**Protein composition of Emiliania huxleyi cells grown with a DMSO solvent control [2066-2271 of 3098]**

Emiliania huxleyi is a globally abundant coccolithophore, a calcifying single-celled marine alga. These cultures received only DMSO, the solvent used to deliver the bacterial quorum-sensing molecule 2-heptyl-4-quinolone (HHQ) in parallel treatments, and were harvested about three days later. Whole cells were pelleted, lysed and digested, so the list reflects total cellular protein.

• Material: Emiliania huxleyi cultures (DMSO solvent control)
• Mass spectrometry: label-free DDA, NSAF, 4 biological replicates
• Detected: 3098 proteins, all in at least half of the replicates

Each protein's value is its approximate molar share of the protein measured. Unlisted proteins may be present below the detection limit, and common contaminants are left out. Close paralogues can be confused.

2066. FBA1b, Fructose-1,6-bisphosphate aldolase: 85 ppm
2067. EMIHUDRAFT_466319, Fibronectin type III-like domain-containing protein: 85 ppm
2068. EMIHUDRAFT_452341, Peptidylprolyl isomerase: 85 ppm
2069. EMIHUDRAFT_205413, YABBY protein C-terminal domain-containing protein: 84 ppm
2070. EMIHUDRAFT_241505, FHA domain-containing protein: 84 ppm
2071. EMIHUDRAFT_456249, Crooked neck protein: 84 ppm
2072. EMIHUDRAFT_372901, Uncharacterized protein: 84 ppm
2073. EMIHUDRAFT_469980, Uncharacterized protein: 84 ppm
2074. EMIHUDRAFT_443602, Uncharacterized protein: 84 ppm
2075. EMIHUDRAFT_428301, Glucose-6-phosphate 1-epimerase: 84 ppm
2076. EMIHUDRAFT_44624, F-actin-capping protein subunit beta: 84 ppm
2077. EMIHUDRAFT_71113, RNA helicase: 84 ppm
2078. EMIHUDRAFT_74134, CobW C-terminal domain-containing protein: 84 ppm
2079. EMIHUDRAFT_444344, Uncharacterized protein: 84 ppm
2080. EMIHUDRAFT_213534, Uncharacterized protein: 84 ppm
2081. EMIHUDRAFT_113082, Uncharacterized protein: 84 ppm
2082. EMIHUDRAFT_65379, Peptidase M24 domain-containing protein: 84 ppm
2083. EMIHUDRAFT_454975, Uncharacterized protein: 83 ppm
2084. EMIHUDRAFT_447456, Peptidylprolyl isomerase: 83 ppm
2085. EMIHUDRAFT_465310, NAD(P)-binding domain-containing protein: 83 ppm
2086. EMIHUDRAFT_110197, Uncharacterized protein: 83 ppm
2087. EMIHUDRAFT_115029, EF-hand domain-containing protein: 83 ppm
2088. EMIHUDRAFT_436569, Uncharacterized protein: 83 ppm
2089. EMIHUDRAFT_453588, Uncharacterized protein: 83 ppm
2090. EMIHUDRAFT_435590, COP9 signalosome complex subunit 3: 83 ppm
2091. EMIHUDRAFT_464321, Methylmalonic aciduria and homocystinuria type D protein: 83 ppm
2092. EMIHUDRAFT_437431, Uncharacterized protein: 82 ppm
2093. EMIHUDRAFT_422285, Protein kinase domain-containing protein: 82 ppm
2094. A0A0D3KKM8, Signal recognition particle receptor subunit alpha homolog: 82 ppm
2095. EMIHUDRAFT_248473, Eukaryotic translation initiation factor 2A: 82 ppm
2096. EMIHUDRAFT_433891, Uncharacterized protein: 82 ppm
2097. EMIHUDRAFT_431653, ADF-H domain-containing protein: 81 ppm
2098. EMIHUDRAFT_58160, dUTPase: 81 ppm
2099. EMIHUDRAFT_217966, WW domain-containing protein: 81 ppm
2100. GDA3, Glutathione dehydrogenase: 81 ppm
2101. EMIHUDRAFT_443287, BSD domain-containing protein: 81 ppm
2102. EMIHUDRAFT_417860, NADH dehydrogenase: 81 ppm
2103. EMIHUDRAFT_349043, Pyrroline-5-carboxylate reductase: 81 ppm
2104. EMIHUDRAFT_356893, Uncharacterized protein: 81 ppm
2105. EMIHUDRAFT_363297, ABC transporter domain-containing protein: 81 ppm
2106. EMIHUDRAFT_365786, BTB domain-containing protein: 81 ppm
2107. EMIHUDRAFT_124218, Dipeptidylpeptidase IV N-terminal domain-containing protein: 80 ppm
2108. EMIHUDRAFT_106750, Ankyrin repeat protein: 80 ppm
2109. EMIHUDRAFT_208147, Chromo domain-containing protein: 80 ppm
2110. EMIHUDRAFT_435158, Trans-2-enoyl-CoA reductase: 80 ppm
2111. EMIHUDRAFT_435521, ABC1 atypical kinase-like domain-containing protein: 79 ppm
2112. EMIHUDRAFT_124710, Uncharacterized protein: 79 ppm
2113. EMIHUDRAFT_202655, Uncharacterized protein: 79 ppm
2114. EMIHUDRAFT_96054, Uncharacterized protein: 79 ppm
2115. EMIHUDRAFT_421494, Calcium-dependent protein kinase: 79 ppm
2116. EMIHUDRAFT_435101, protein-tyrosine-phosphatase: 79 ppm
2117. EMIHUDRAFT_107175, Putative valyl-tRNA synthetase: 78 ppm
2118. EMIHUDRAFT_439733, TM2 domain-containing protein: 78 ppm
2119. EMIHUDRAFT_71725, Phospholipase/carboxylesterase/thioesterase domain-containing protein: 78 ppm
2120. EMIHUDRAFT_439298, Uncharacterized protein: 78 ppm
2121. EMIHUDRAFT_68584, THIF-type NAD/FAD binding fold domain-containing protein: 78 ppm
2122. EMIHUDRAFT_352094, Putative cytochrome c: 78 ppm
2123. EMIHUDRAFT_442172, Cysteine synthase: 78 ppm
2124. EMIHUDRAFT_237069, SOUL heme-binding protein: 78 ppm
2125. EMIHUDRAFT_68776, cysteine--tRNA ligase: 77 ppm
2126. EMIHUDRAFT_450988, RRM domain-containing protein: 77 ppm
2127. EMIHUDRAFT_443298, Uncharacterized protein: 77 ppm
2128. EMIHUDRAFT_237390, Zinc finger C2H2 LYAR-type domain-containing protein: 77 ppm
2129. EMIHUDRAFT_421892, Heat shock protein 70: 77 ppm
2130. EMIHUDRAFT_444719, Uncharacterized protein: 77 ppm
2131. EMIHUDRAFT_63089, GOLD domain-containing protein: 77 ppm
2132. EMIHUDRAFT_428179, Protein kinase domain-containing protein: 77 ppm
2133. EMIHUDRAFT_433415, RRM domain-containing protein: 77 ppm
2134. EMIHUDRAFT_309879, Tropomodulin: 77 ppm
2135. EMIHUDRAFT_206141, Gfo/Idh/MocA-like oxidoreductase N-terminal domain-containing protein: 77 ppm
2136. EMIHUDRAFT_458718, Uncharacterized protein: 77 ppm
2137. EMIHUDRAFT_352039, Uncharacterized protein: 77 ppm
2138. EMIHUDRAFT_441108, Uncharacterized protein: 77 ppm
2139. EMIHUDRAFT_471218, ACB domain-containing protein: 77 ppm
2140. EMIHUDRAFT_121183, Peptidase S8/S53 domain-containing protein: 77 ppm
2141. EMIHUDRAFT_219518, 2Fe-2S ferredoxin-type domain-containing protein: 77 ppm
2142. EMIHUDRAFT_359472, Uncharacterized protein: 77 ppm
2143. EMIHUDRAFT_227868, Uncharacterized protein: 77 ppm
2144. EMIHUDRAFT_467938, monogalactosyldiacylglycerol synthase: 76 ppm
2145. EMIHUDRAFT_72362, RRM domain-containing protein: 76 ppm
2146. EMIHUDRAFT_61734, Uncharacterized protein: 76 ppm
2147. EMIHUDRAFT_359582, Uncharacterized protein: 76 ppm
2148. EMIHUDRAFT_457898, Band 7 domain-containing protein: 76 ppm
2149. EMIHUDRAFT_97115, CSD domain-containing protein: 76 ppm
2150. EMIHUDRAFT_447670, ATP-grasp domain-containing protein: 76 ppm
2151. EMIHUDRAFT_104211, UBC core domain-containing protein: 76 ppm
2152. EMIHUDRAFT_470010, Glutaredoxin domain-containing protein: 76 ppm
2153. EMIHUDRAFT_453932, Glutaredoxin domain-containing protein: 76 ppm
2154. EMIHUDRAFT_232633, GST N-terminal domain-containing protein: 76 ppm
2155. EMIHUDRAFT_200280, HAD family hydrolase: 76 ppm
2156. EMIHUDRAFT_230800, Threonyl/alanyl tRNA synthetase SAD domain-containing protein: 76 ppm
2157. EMIHUDRAFT_439983, Band 7 domain-containing protein: 75 ppm
2158. EMIHUDRAFT_105190, NAD(P)-binding domain-containing protein: 75 ppm
2159. EMIHUDRAFT_223878, Uncharacterized protein: 75 ppm
2160. EMIHUDRAFT_427005, CCR4-NOT transcription complex subunit 3: 75 ppm
2161. EMIHUDRAFT_310078, Aldo/keto reductase: 75 ppm
2162. EMIHUDRAFT_201423, Secreted protein: 75 ppm
2163. EMIHUDRAFT_121877, Activator of Hsp90 ATPase AHSA1-like N-terminal domain-containing protein: 75 ppm
2164. EMIHUDRAFT_462855, DUF4440 domain-containing protein: 74 ppm
2165. EMIHUDRAFT_44452, Mitochondrial carrier: 74 ppm
2166. A0A0D3JE27, RNA helicase: 74 ppm
2167. EMIHUDRAFT_414529, FACT complex subunit SSRP1: 74 ppm
2168. EMIHUDRAFT_430456, NDUFA5/B13 subunit of NADH:ubiquinone oxidoreductase: 74 ppm
2169. EMIHUDRAFT_103835, Serine/threonine-protein phosphatase 2A activator: 74 ppm
2170. PDS3, Phytoene desaturase: 74 ppm
2171. EMIHUDRAFT_221694, Choline/carnitine acyltransferase domain-containing protein: 74 ppm
2172. EMIHUDRAFT_466430, SPX domain-containing protein: 74 ppm
2173. EMIHUDRAFT_438684, GST N-terminal domain-containing protein: 73 ppm
2174. EMIHUDRAFT_444878, SET domain-containing protein: 73 ppm
2175. EMIHUDRAFT_71897, Importin N-terminal domain-containing protein: 73 ppm
2176. EMIHUDRAFT_230344, Uncharacterized protein: 73 ppm
2177. EMIHUDRAFT_69975, Prolyl endopeptidase: 73 ppm
2178. EMIHUDRAFT_432311, Uncharacterized protein: 73 ppm
2179. EMIHUDRAFT_438273, NADH dehydrogenase 1 alpha subcomplex: 73 ppm
2180. EMIHUDRAFT_202534, RRM domain-containing protein: 73 ppm
2181. EMIHUDRAFT_470615, SQDG synthase: 73 ppm
2182. EMIHUDRAFT_437409, 26S proteasome regulatory subunit RPN10: 73 ppm
2183. EMIHUDRAFT_222215, Uncharacterized protein: 73 ppm
2184. EMIHUDRAFT_252069, HMG box domain-containing protein: 73 ppm
2185. EMIHUDRAFT_121756, UBC core domain-containing protein: 72 ppm
2186. FH, Fumarate hydratase: 72 ppm
2187. EMIHUDRAFT_444897, Uncharacterized protein: 72 ppm
2188. EMIHUDRAFT_435150, Uncharacterized protein: 72 ppm
2189. EMIHUDRAFT_471682, Uncharacterized protein: 72 ppm
2190. EMIHUDRAFT_436097, NAD(P)-binding domain-containing protein: 72 ppm
2191. Rab6-1, Rab6, rab family GTPase: 72 ppm
2192. EMIHUDRAFT_461019, protein disulfide-isomerase: 72 ppm
2193. EMIHUDRAFT_369062, NusG-like N-terminal domain-containing protein: 72 ppm
2194. EMIHUDRAFT_250334, Phospholipase/carboxylesterase/thioesterase domain-containing protein: 72 ppm
2195. EMIHUDRAFT_439707, anthranilate phosphoribosyltransferase: 72 ppm
2196. EMIHUDRAFT_102380, Uncharacterized protein: 72 ppm
2197. EMIHUDRAFT_118644, Peptidase M1 membrane alanine aminopeptidase domain-containing protein: 72 ppm
2198. EMIHUDRAFT_457922, Fatty acid desaturase domain-containing protein: 71 ppm
2199. PMVK1, Phosphomevalonate kinase: 71 ppm
2200. EMIHUDRAFT_202759, Uncharacterized protein: 71 ppm
2201. EMIHUDRAFT_463656, Uncharacterized protein: 71 ppm
2202. EMIHUDRAFT_413787, Aspartate aminotransferase: 71 ppm
2203. GAP1, Glyceraldehyde-3-phosphate dehydrogenase: 71 ppm
2204. EMIHUDRAFT_216044, Uncharacterized protein: 71 ppm
2205. EMIHUDRAFT_454829, Peptidase M3A/M3B catalytic domain-containing protein: 71 ppm
2206. EMIHUDRAFT_119919, Nuclear pore complex protein: 71 ppm
2207. EMIHUDRAFT_119150, Molybdate-anion transporter: 71 ppm
2208. EMIHUDRAFT_121552, Uncharacterized protein: 70 ppm
2209. EMIHUDRAFT_431714, Uncharacterized protein: 70 ppm
2210. EMIHUDRAFT_73582, Ribokinase: 70 ppm
2211. EMIHUDRAFT_198939, EF-hand domain-containing protein: 70 ppm
2212. EMIHUDRAFT_49097, Sm domain-containing protein: 70 ppm
2213. EMIHUDRAFT_439098, Uncharacterized protein: 70 ppm
2214. EMIHUDRAFT_445900, Uncharacterized protein: 70 ppm
2215. EMIHUDRAFT_240091, NAD(P)-binding domain-containing protein: 70 ppm
2216. EMIHUDRAFT_461763, Nuclear pore protein: 69 ppm
2217. EMIHUDRAFT_446972, Acyl-CoA dehydrogenase/oxidase C-terminal domain-containing protein: 69 ppm
2218. EMIHUDRAFT_246308, Clp protease: 69 ppm
2219. EMIHUDRAFT_631906, Arf-GAP domain-containing protein: 69 ppm
2220. EMIHUDRAFT_459996, Acyltransferase: 69 ppm
2221. ALDH3, Putative betaine aldehyde dehydrogenase: 69 ppm
2222. EMIHUDRAFT_467437, Ferredoxin-dependent glutamate synthase: 69 ppm
2223. EMIHUDRAFT_466805, Carrier domain-containing protein: 69 ppm
2224. EMIHUDRAFT_103765, Uncharacterized protein: 69 ppm
2225. EMIHUDRAFT_94873, Uncharacterized protein: 69 ppm
2226. EMIHUDRAFT_456116, ABC transporter domain-containing protein: 69 ppm
2227. EMIHUDRAFT_450456, Vacuolar protein 8: 68 ppm
2228. EMIHUDRAFT_245947, Uncharacterized protein: 68 ppm
2229. EMIHUDRAFT_223981, Uncharacterized protein: 68 ppm
2230. EMIHUDRAFT_235994, Regulator of microtubule dynamics protein 1: 68 ppm
2231. EMIHUDRAFT_109073, Signal recognition particle subunit SRP72: 68 ppm
2232. EMIHUDRAFT_452681, RRP15-like protein: 68 ppm
2233. EMIHUDRAFT_74049, Actin: 68 ppm
2234. EMIHUDRAFT_454431, Thioredoxin domain-containing protein: 68 ppm
2235. EMIHUDRAFT_107292, Peptidase S9 prolyl oligopeptidase catalytic domain-containing protein: 67 ppm
2236. EMIHUDRAFT_430591, Riboflavin synthase: 67 ppm
2237. EMIHUDRAFT_433678, ATP-dependent Clp protease proteolytic subunit: 67 ppm
2238. EMIHUDRAFT_447906, Peptidyl-prolyl cis-trans isomerase: 67 ppm
2239. EMIHUDRAFT_450545, NUA/TPR/MLP1-2-like domain-containing protein: 67 ppm
2240. EMIHUDRAFT_212376, Uncharacterized protein: 67 ppm
2241. EMIHUDRAFT_471402, Uncharacterized protein: 67 ppm
2242. EMIHUDRAFT_95010, Uncharacterized protein: 67 ppm
2243. EMIHUDRAFT_117230, Uncharacterized protein: 67 ppm
2244. Rab50, Rab50, rab family GTPase: 67 ppm
2245. EMIHUDRAFT_434325, Thioredoxin domain-containing protein: 67 ppm
2246. EMIHUDRAFT_118329, Uncharacterized protein: 67 ppm
2247. EMIHUDRAFT_231147, Suppressor of forked domain-containing protein: 67 ppm
2248. EMIHUDRAFT_434376, Uncharacterized protein: 66 ppm
2249. EMIHUDRAFT_443213, CRAL-TRIO domain-containing protein: 66 ppm
2250. VPS2A, Vacuolar protein sorting protein 2A: 66 ppm
2251. EMIHUDRAFT_234180, Uncharacterized protein: 66 ppm
2252. EMIHUDRAFT_521952, Oligosaccharyl transferase: 66 ppm
2253. EMIHUDRAFT_114826, Uncharacterized protein: 66 ppm
2254. EMIHUDRAFT_432867, ER membrane protein complex subunit 3: 66 ppm
2255. EMIHUDRAFT_250725, Uncharacterized protein: 66 ppm
2256. EMIHUDRAFT_558050, Glycosyltransferase, family 29: 66 ppm
2257. EMIHUDRAFT_463538, BAR domain-containing protein: 66 ppm
2258. EMIHUDRAFT_68884, Mitochondrial import inner membrane translocase, subunit TIM17: 66 ppm
2259. EMIHUDRAFT_251886, Plastid lipid-associated protein/fibrillin conserved domain-containing protein: 66 ppm
2260. EMIHUDRAFT_455093, H/ACA ribonucleoprotein complex subunit 2: 66 ppm
2261. EMIHUDRAFT_415582, DUF4079 domain-containing protein: 66 ppm
2262. EMIHUDRAFT_210724, Uncharacterized protein: 65 ppm
2263. EMIHUDRAFT_248022, ABM domain-containing protein: 65 ppm
2264. EMIHUDRAFT_456253, Putative Lysyl-tRNA synthetase: 65 ppm
2265. EMIHUDRAFT_427101, Methionine aminopeptidase 2: 65 ppm
2266. EMIHUDRAFT_434359, TLC domain-containing protein: 65 ppm
2267. EMIHUDRAFT_443353, Uncharacterized protein: 65 ppm
2268. EMIHUDRAFT_462657, ubiquitinyl hydrolase 1: 65 ppm
2269. EMIHUDRAFT_450620, Prolyl oligopeptidase: 65 ppm
2270. EMIHUDRAFT_102266, FAD/NAD(P)-binding domain-containing protein: 65 ppm
2271. EMIHUDRAFT_452324, Uncharacterized protein: 65 ppm